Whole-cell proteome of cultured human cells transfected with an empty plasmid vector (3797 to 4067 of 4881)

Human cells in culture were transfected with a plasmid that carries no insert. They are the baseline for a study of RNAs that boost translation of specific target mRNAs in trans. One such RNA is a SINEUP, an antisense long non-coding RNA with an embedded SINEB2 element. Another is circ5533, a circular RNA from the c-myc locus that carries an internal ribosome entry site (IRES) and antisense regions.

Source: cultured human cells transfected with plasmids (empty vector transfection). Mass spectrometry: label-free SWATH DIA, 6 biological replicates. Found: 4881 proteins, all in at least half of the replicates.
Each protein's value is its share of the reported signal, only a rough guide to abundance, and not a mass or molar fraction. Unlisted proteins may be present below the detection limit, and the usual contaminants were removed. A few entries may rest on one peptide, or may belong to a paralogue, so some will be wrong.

3797. WDR70 (WD repeat-containing protein 70)  5.9 ppm
3798. SQSTM1 (Sequestosome-1)  5.9 ppm
3799. YJU2 (Splicing factor YJU2)  5.9 ppm
3800. LSR (Lipolysis-stimulated lipoprotein receptor)  5.9 ppm
3801. ARFGAP3 (ADP-ribosylation factor GTPase-activating protein 3)  5.9 ppm
3802. CHCHD5 (Coiled-coil-helix-coiled-coil-helix domain-containing protein 5)  5.8 ppm
3803. STX16 (Syntaxin-16)  5.8 ppm
3804. STAT2 (Signal transducer and activator of transcription 2)  5.8 ppm
3805. WASF1 (Actin-binding protein WASF1)  5.8 ppm
3806. RFX5 (DNA-binding protein RFX5)  5.8 ppm
3807. ENDOD1 (Endonuclease domain-containing 1 protein)  5.8 ppm
3808. SLC27A4 (Long-chain fatty acid transport protein 4)  5.8 ppm
3809. POLE4 (DNA polymerase epsilon subunit 4)  5.8 ppm
3810. IFIT5 (Interferon-induced protein with tetratricopeptide repeats 5)  5.8 ppm
3811. DNAAF10 (Dynein axonemal assembly factor 10)  5.8 ppm
3812. CENPQ (Centromere protein Q)  5.8 ppm
3813. VPS51 (Vacuolar protein sorting-associated protein 51 homolog)  5.7 ppm
3814. VAMP2 (Vesicle-associated membrane protein 2)  5.7 ppm
3815. PUS3 (tRNA pseudouridine(38/39) synthase)  5.7 ppm
3816. NUDT9 (ADP-ribose pyrophosphatase, mitochondrial)  5.7 ppm
3817. PHKA1 (Phosphorylase b kinase regulatory subunit alpha, skeletal muscle isoform)  5.7 ppm
3818. SNX18 (Sorting nexin-18)  5.7 ppm
3819. ZC3H7B (Zinc finger CCCH domain-containing protein 7B)  5.7 ppm
3820. SPATS2L (SPATS2-like protein)  5.7 ppm
3821. SLC6A8 (Sodium- and chloride-dependent creatine transporter 1)  5.7 ppm
3822. STX8 (Syntaxin-8)  5.7 ppm
3823. DVL2 (Segment polarity protein dishevelled homolog DVL-2)  5.7 ppm
3824. FN1 (Fibronectin)  5.7 ppm
3825. MTO1 (5-taurinomethyluridine-[tRNA] synthase subunit MTO1, mitochondrial)  5.7 ppm
3826. ITPR2 (Inositol 1,4,5-trisphosphate-gated calcium channel ITPR2)  5.7 ppm
3827. TMEM179B (Transmembrane protein 179B)  5.6 ppm
3828. PDLIM5 (PDZ and LIM domain protein 5)  5.6 ppm
3829. CDC16 (Cell division cycle protein 16 homolog)  5.6 ppm
3830. DAB2IP (Disabled homolog 2-interacting protein)  5.6 ppm
3831. SH3BGRL3 (SH3 domain-binding glutamic acid-rich-like protein 3)  5.6 ppm
3832. COG2 (Conserved oligomeric Golgi complex subunit 2)  5.6 ppm
3833. UTP11 (Probable U3 small nucleolar RNA-associated protein 11)  5.6 ppm
3834. NAF1 (H/ACA ribonucleoprotein complex non-core subunit NAF1)  5.6 ppm
3835. SIKE1 (Suppressor of IKBKE 1)  5.6 ppm
3836. PEX7 (Peroxisomal targeting signal 2 receptor)  5.6 ppm
3837. NAPRT (Nicotinate phosphoribosyltransferase)  5.6 ppm
3838. CDK7 (Cyclin-dependent kinase 7)  5.6 ppm
3839. GINS2 (DNA replication complex GINS protein PSF2)  5.6 ppm
3840. LRRC57 (Leucine-rich repeat-containing protein 57)  5.6 ppm
3841. AGA (N(4)-(beta-N-acetylglucosaminyl)-L-asparaginase)  5.6 ppm
3842. ACOX2 (Peroxisomal acyl-coenzyme A oxidase 2)  5.6 ppm
3843. FAH (Fumarylacetoacetase)  5.6 ppm
3844. INTS9 (Integrator complex subunit 9)  5.6 ppm
3845. PISD (Phosphatidylserine decarboxylase proenzyme, mitochondrial)  5.6 ppm
3846. GNAZ (Guanine nucleotide-binding protein G(z) subunit alpha)  5.5 ppm
3847. MIOS (GATOR2 complex protein MIOS)  5.5 ppm
3848. TLE5 (TLE family member 5)  5.5 ppm
3849. CNOT3 (CCR4-NOT transcription complex subunit 3)  5.5 ppm
3850. RASAL2 (Ras GTPase-activating protein nGAP)  5.5 ppm
3851. CASKIN2 (Caskin-2)  5.5 ppm
3852. SYNM (Synemin)  5.5 ppm
3853. NFRKB (Nuclear factor related to kappa-B-binding protein)  5.5 ppm
3854. GPC4 (Glypican-4)  5.5 ppm
3855. SRGAP2 (SLIT-ROBO Rho GTPase-activating protein 2)  5.5 ppm
3856. MAP7 (Ensconsin)  5.5 ppm
3857. FSAF1 (40S small subunit processome assembly factor 1)  5.5 ppm
3858. MID1 (E3 ubiquitin-protein ligase Midline-1)  5.5 ppm
3859. RUFY3 (Protein RUFY3)  5.5 ppm
3860. GMPR2 (GMP reductase 2)  5.5 ppm
3861. PARD6B (Partitioning defective 6 homolog beta)  5.5 ppm
3862. HOOK2 (Protein Hook homolog 2)  5.5 ppm
3863. CNTN1 (Contactin-1)  5.5 ppm
3864. LEMD2 (LEM domain-containing protein 2)  5.5 ppm
3865. CTIF (CBP80/20-dependent translation initiation factor)  5.5 ppm
3866. FAM114A2 (Protein FAM114A2)  5.5 ppm
3867. NRDE2 (Nuclear exosome regulator NRDE2)  5.5 ppm
3868. ZNF703 (Zinc finger protein 703)  5.5 ppm
3869. ECD (Protein ecdysoneless homolog)  5.5 ppm
3870. C11orf54 (Ester hydrolase C11orf54)  5.5 ppm
3871. LIMS1 (LIM and senescent cell antigen-like-containing domain protein 1)  5.5 ppm
3872. CHD1 (Chromodomain-helicase-DNA-binding protein 1)  5.5 ppm
3873. AP1M2 (AP-1 complex subunit mu-2)  5.5 ppm
3874. GUCA2A (Guanylin)  5.5 ppm
3875. ALG12 (Dol-P-Man:Man(7)GlcNAc(2)-PP-Dol alpha-1,6-mannosyltransferase)  5.4 ppm
3876. CNNM4 (Metal transporter CNNM4)  5.4 ppm
3877. PIGO (GPI ethanolamine phosphate transferase 3, catalytic subunit)  5.4 ppm
3878. CEMIP (Cell migration-inducing and hyaluronan-binding protein)  5.4 ppm
3879. MRTFB (Myocardin-related transcription factor B)  5.4 ppm
3880. ALAD (Delta-aminolevulinic acid dehydratase)  5.4 ppm
3881. KBTBD11 (Kelch repeat and BTB domain-containing protein 11)  5.4 ppm
3882. TSC1 (Hamartin)  5.4 ppm
3883. KIF7 (Kinesin-like protein KIF7)  5.4 ppm
3884. SUOX (Sulfite oxidase, mitochondrial)  5.4 ppm
3885. GUCY1B1 (Guanylate cyclase soluble subunit beta-1)  5.4 ppm
3886. SNX8 (Sorting nexin-8)  5.4 ppm
3887. RSBN1L (Lysine-specific demethylase RSBN1L)  5.4 ppm
3888. ATP6V1C2 (V-type proton ATPase subunit C 2)  5.4 ppm
3889. MYOF (Myoferlin)  5.4 ppm
3890. KIF20A (Kinesin-like protein KIF20A)  5.4 ppm
3891. TADA2B (Transcriptional adapter 2-beta)  5.4 ppm
3892. CHML (Rab proteins geranylgeranyltransferase component A 2)  5.4 ppm
3893. H6PD (GDH/6PGL endoplasmic bifunctional protein)  5.4 ppm
3894. NUDT16L1 (Tudor-interacting repair regulator protein)  5.4 ppm
3895. PARG (Poly(ADP-ribose) glycohydrolase)  5.4 ppm
3896. HLA-DRA (HLA class II histocompatibility antigen, DR alpha chain)  5.3 ppm
3897. B3GLCT (Beta-1,3-glucosyltransferase)  5.3 ppm
3898. TAX1BP3 (Tax1-binding protein 3)  5.3 ppm
3899. MAP2K7 (Dual specificity mitogen-activated protein kinase kinase 7)  5.3 ppm
3900. MTERF3 (Transcription termination factor 3, mitochondrial)  5.3 ppm
3901. OGFOD1 (Prolyl 3-hydroxylase OGFOD1)  5.3 ppm
3902. GLCCI1 (Glucocorticoid-induced transcript 1 protein)  5.3 ppm
3903. ALS2 (Alsin)  5.3 ppm
3904. ITGAL (Integrin alpha-L)  5.3 ppm
3905. WASF2 (Actin-binding protein WASF2)  5.3 ppm
3906. CWC25 (Pre-mRNA-splicing factor CWC25 homolog)  5.3 ppm
3907. KEAP1 (Kelch-like ECH-associated protein 1)  5.3 ppm
3908. POLR3G (DNA-directed RNA polymerase III subunit RPC7)  5.3 ppm
3909. DCP1A (mRNA-decapping enzyme 1A)  5.3 ppm
3910. TGFB1I1 (Transforming growth factor beta-1-induced transcript 1 protein)  5.3 ppm
3911. SZT2 (KICSTOR complex protein SZT2)  5.3 ppm
3912. ACY1 (Aminoacylase-1)  5.2 ppm
3913. KIF5C (Kinesin heavy chain isoform 5C)  5.2 ppm
3914. UGT2B17 (UDP-glucuronosyltransferase 2B17)  5.2 ppm
3915. SMARCAL1 (SWI/SNF-related matrix-associated actin-dependent regulator of chromatin subfamily A-like protein 1)  5.2 ppm
3916. DLGAP5 (Disks large-associated protein 5)  5.2 ppm
3917. NEMP1 (Nuclear envelope integral membrane protein 1)  5.2 ppm
3918. COX15 (Heme A synthase COX15)  5.2 ppm
3919. VPS72 (Vacuolar protein sorting-associated protein 72 homolog)  5.2 ppm
3920. SPG7 (Mitochondrial inner membrane m-AAA protease component paraplegin)  5.2 ppm
3921. NEDD4L (E3 ubiquitin-protein ligase NEDD4-like)  5.2 ppm
3922. PSMG4 (Proteasome assembly chaperone 4)  5.2 ppm
3923. BAG4 (BAG family molecular chaperone regulator 4)  5.2 ppm
3924. MTX3 (Metaxin-3)  5.2 ppm
3925. EPHX2 (Bifunctional epoxide hydrolase 2)  5.2 ppm
3926. MMRN1 (Multimerin-1)  5.2 ppm
3927. TIMM10B (Mitochondrial import inner membrane translocase subunit Tim10 B)  5.2 ppm
3928. CDH6 (Cadherin-6)  5.2 ppm
3929. MVK (Mevalonate kinase)  5.2 ppm
3930. ACACB (Acetyl-CoA carboxylase 2)  5.1 ppm
3931. AIDA (Axin interactor, dorsalization-associated protein)  5.1 ppm
3932. ITGA2 (Integrin alpha-2)  5.1 ppm
3933. CNPY3 (Protein canopy homolog 3)  5.1 ppm
3934. MTMR14 (Phosphatidylinositol-3,5-bisphosphate 3-phosphatase MTMR14)  5.1 ppm
3935. TBC1D1 (TBC1 domain family member 1)  5.1 ppm
3936. FASTK (Fas-activated serine/threonine kinase)  5.1 ppm
3937. VAV3 (Guanine nucleotide exchange factor VAV3)  5.1 ppm
3938. NUMBL (Numb-like protein)  5.1 ppm
3939. NCAPH2 (Condensin-2 complex subunit H2)  5.1 ppm
3940. CDK20 (Cyclin-dependent kinase 20)  5.1 ppm
3941. NAA30 (N-alpha-acetyltransferase 30)  5.1 ppm
3942. NUSAP1 (Nucleolar and spindle-associated protein 1)  5.1 ppm
3943. MAEA (E3 ubiquitin-protein transferase MAEA)  5.1 ppm
3944. CDKN2AIPNL (CDKN2AIP N-terminal-like protein)  5.1 ppm
3945. KMT2D (Histone-lysine N-methyltransferase 2D)  5.1 ppm
3946. KLC2 (Kinesin light chain 2)  5.1 ppm
3947. ARF1 (ADP-ribosylation factor 1)  5.1 ppm
3948. STAT6 (Signal transducer and activator of transcription 6)  5 ppm
3949. DNAJC6 (Auxilin)  5 ppm
3950. MECP2 (Methyl-CpG-binding protein 2)  5 ppm
3951. ABHD6 (Monoacylglycerol lipase ABHD6)  5 ppm
3952. SERPINB2 (Plasminogen activator inhibitor 2)  5 ppm
3953. PUM2 (Pumilio homolog 2)  5 ppm
3954. FAM3D (Protein FAM3D)  5 ppm
3955. TPBG (Trophoblast glycoprotein)  5 ppm
3956. FAS (Tumor necrosis factor receptor superfamily member 6)  5 ppm
3957. RABEP2 (Rab GTPase-binding effector protein 2)  5 ppm
3958. TCP11L1 (T-complex protein 11-like protein 1)  5 ppm
3959. KIF1C (Kinesin-like protein KIF1C)  5 ppm
3960. CCNB2 (G2/mitotic-specific cyclin-B2)  5 ppm
3961. PPP1R14A (Protein phosphatase 1 regulatory subunit 14A)  5 ppm
3962. IFI35 (Interferon-induced 35 kDa protein)  5 ppm
3963. STRN4 (Striatin-4)  5 ppm
3964. PEAK1 (Inactive tyrosine-protein kinase PEAK1)  5 ppm
3965. MED17 (Mediator of RNA polymerase II transcription subunit 17)  5 ppm
3966. ITPR1 (Inositol 1,4,5-trisphosphate-gated calcium channel ITPR1)  4.9 ppm
3967. ASB6 (Ankyrin repeat and SOCS box protein 6)  4.9 ppm
3968. RAB8B (Ras-related protein Rab-8B)  4.9 ppm
3969. USP48 (Ubiquitin carboxyl-terminal hydrolase 48)  4.9 ppm
3970. PKMYT1 (Membrane-associated tyrosine- and threonine-specific cdc2-inhibitory kinase)  4.9 ppm
3971. GTF2H1 (General transcription factor IIH subunit 1)  4.9 ppm
3972. UHRF2 (E3 ubiquitin-protein ligase UHRF2)  4.9 ppm
3973. MYO1F (Unconventional myosin-If)  4.9 ppm
3974. SIX4 (Homeobox protein SIX4)  4.9 ppm
3975. TOR2A (Torsin-2A)  4.9 ppm
3976. SLC25A32 (Solute carrier family 25 member 32)  4.9 ppm
3977. SCGN (Secretagogin)  4.9 ppm
3978. JUN (Transcription factor Jun)  4.8 ppm
3979. CEP44 (Centrosomal protein of 44 kDa)  4.8 ppm
3980. RELA (Transcription factor p65)  4.8 ppm
3981. FIBP (Acidic fibroblast growth factor intracellular-binding protein)  4.8 ppm
3982. UBN2 (Ubinuclein-2)  4.8 ppm
3983. MAP3K7 (Mitogen-activated protein kinase kinase kinase 7)  4.8 ppm
3984. ATXN2 (Ataxin-2)  4.8 ppm
3985. USP34 (Ubiquitin carboxyl-terminal hydrolase 34)  4.8 ppm
3986. PTDSS2 (Phosphatidylserine synthase 2)  4.8 ppm
3987. PCYT1A (Choline-phosphate cytidylyltransferase A)  4.8 ppm
3988. MAP2K4 (Dual specificity mitogen-activated protein kinase kinase 4)  4.8 ppm
3989. SPECC1L (Cytospin-A)  4.8 ppm
3990. TCF25 (Ribosome quality control complex subunit TCF25)  4.8 ppm
3991. C3 (Complement C3)  4.8 ppm
3992. NRBF2 (Nuclear receptor-binding factor 2)  4.8 ppm
3993. PEX5 (Peroxisomal targeting signal 1 receptor)  4.8 ppm
3994. SFMBT2 (Scm-like with four MBT domains protein 2)  4.8 ppm
3995. NMI (N-myc-interactor)  4.8 ppm
3996. ACAP2 (Arf-GAP with coiled-coil, ANK repeat and PH domain-containing protein 2)  4.8 ppm
3997. TMX3 (Protein disulfide-isomerase TMX3)  4.7 ppm
3998. RIPK1 (Receptor-interacting serine/threonine-protein kinase 1)  4.7 ppm
3999. USP8 (Ubiquitin carboxyl-terminal hydrolase 8)  4.7 ppm
4000. UCKL1 (Uridine-cytidine kinase-like 1)  4.7 ppm
4001. GRK2 (Beta-adrenergic receptor kinase 1)  4.7 ppm
4002. MGST2 (Microsomal glutathione S-transferase 2)  4.7 ppm
4003. RPS6KB1 (Ribosomal protein S6 kinase beta-1)  4.7 ppm
4004. CD63 (CD63 antigen)  4.7 ppm
4005. CCM2 (Cerebral cavernous malformations 2 protein)  4.7 ppm
4006. HECTD4 (Probable E3 ubiquitin-protein ligase HECTD4)  4.7 ppm
4007. RAB27A (Ras-related protein Rab-27A)  4.7 ppm
4008. SACS (Sacsin)  4.7 ppm
4009. CCNL1 (Cyclin-L1)  4.7 ppm
4010. DMAC2L (ATP synthase subunit s, mitochondrial)  4.7 ppm
4011. OS9 (Protein OS-9)  4.7 ppm
4012. PRR3 (Proline-rich protein 3)  4.7 ppm
4013. PPP1R9B (Neurabin-2)  4.7 ppm
4014. EFNB1 (Ephrin-B1)  4.7 ppm
4015. LYRM2 (LYR motif-containing protein 2)  4.7 ppm
4016. CEP131 (Centrosomal protein of 131 kDa)  4.7 ppm
4017. MLLT6 (Protein AF-17)  4.7 ppm
4018. CD79A (B-cell antigen receptor complex-associated protein alpha chain)  4.7 ppm
4019. OCLN (Occludin)  4.7 ppm
4020. PHKG2 (Phosphorylase b kinase gamma catalytic chain, liver/testis isoform)  4.7 ppm
4021. URI1 (Unconventional prefoldin RPB5 interactor 1)  4.6 ppm
4022. SRR (Serine racemase)  4.6 ppm
4023. VPS26B (Vacuolar protein sorting-associated protein 26B)  4.6 ppm
4024. HAUS6 (HAUS augmin-like complex subunit 6)  4.6 ppm
4025. SYNE2 (Nesprin-2)  4.6 ppm
4026. PLEKHA2 (Pleckstrin homology domain-containing family A member 2)  4.6 ppm
4027. GLB1L2 (Beta-galactosidase-1-like protein 2)  4.6 ppm
4028. NEURL4 (Neuralized-like protein 4)  4.6 ppm
4029. DNM3 (Dynamin-3)  4.6 ppm
4030. TAF5 (Transcription initiation factor TFIID subunit 5)  4.6 ppm
4031. MED7 (Mediator of RNA polymerase II transcription subunit 7)  4.6 ppm
4032. TSSK3 (Testis-specific serine/threonine-protein kinase 3)  4.6 ppm
4033. USP19 (Ubiquitin carboxyl-terminal hydrolase 19)  4.6 ppm
4034. RNF213 (E3 ubiquitin-protein ligase RNF213)  4.6 ppm
4035. HYCC1 (Hyccin)  4.6 ppm
4036. ZMYM3 (Zinc finger MYM-type protein 3)  4.6 ppm
4037. EIF2AK4 (eIF-2-alpha kinase GCN2)  4.6 ppm
4038. RABGAP1L (Rab GTPase-activating protein 1-like)  4.6 ppm
4039. MPO (Myeloperoxidase)  4.6 ppm
4040. SPAST (Spastin)  4.6 ppm
4041. PADI2 (Protein-arginine deiminase type-2)  4.6 ppm
4042. STK11IP (Serine/threonine-protein kinase 11-interacting protein)  4.5 ppm
4043. BMX (Cytoplasmic tyrosine-protein kinase BMX)  4.5 ppm
4044. LIPE (Hormone-sensitive lipase)  4.5 ppm
4045. SELENOO (Protein adenylyltransferase SelO, mitochondrial)  4.5 ppm
4046. PM20D1 (N-fatty-acyl-amino acid synthase/hydrolase PM20D1)  4.5 ppm
4047. EPHA2 (Ephrin type-A receptor 2)  4.5 ppm
4048. NOP53 (Ribosome biogenesis protein NOP53)  4.5 ppm
4049. SFN (14-3-3 protein sigma)  4.5 ppm
4050. GTF2E2 (Transcription initiation factor IIE subunit beta)  4.5 ppm
4051. RALGAPB (Ral GTPase-activating protein subunit beta)  4.5 ppm
4052. CDK2AP1 (Cyclin-dependent kinase 2-associated protein 1)  4.5 ppm
4053. KATNA1 (Katanin p60 ATPase-containing subunit A1)  4.5 ppm
4054. PPP4R2 (Serine/threonine-protein phosphatase 4 regulatory subunit 2)  4.5 ppm
4055. TSC22D3 (TSC22 domain family protein 3)  4.5 ppm
4056. CBR4 (3-oxoacyl-[acyl-carrier-protein] reductase)  4.5 ppm
4057. DMAP1 (DNA methyltransferase 1-associated protein 1)  4.5 ppm
4058. RPUSD2 (Pseudouridylate synthase RPUSD2)  4.5 ppm
4059. DOCK6 (Dedicator of cytokinesis protein 6)  4.4 ppm
4060. COL1A2 (Collagen alpha-2(I) chain)  4.4 ppm
4061. MRPS10 (Small ribosomal subunit protein uS10m)  4.4 ppm
4062. NFYC (Nuclear transcription factor Y subunit gamma)  4.4 ppm
4063. ABR (Active breakpoint cluster region-related protein)  4.4 ppm
4064. HSD17B8 ((3R)-3-hydroxyacyl-CoA dehydrogenase)  4.4 ppm
4065. CCDC9 (Coiled-coil domain-containing protein 9)  4.4 ppm
4066. SRA1 (Steroid receptor RNA activator 1)  4.4 ppm
4067. OTUD5 (OTU domain-containing protein 5)  4.4 ppm